Neurospora crassa NCU03302, 60S ribosomal protein L36

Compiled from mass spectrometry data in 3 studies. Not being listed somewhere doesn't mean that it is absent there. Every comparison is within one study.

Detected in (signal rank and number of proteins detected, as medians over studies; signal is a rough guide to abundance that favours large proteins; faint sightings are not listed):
- cultured cells  #440 of 3200 (2 studies, 180 to 710)
- mycelium  #1600 of 3600 (1 study)
- conidia  #1900 of 3600 (1 study)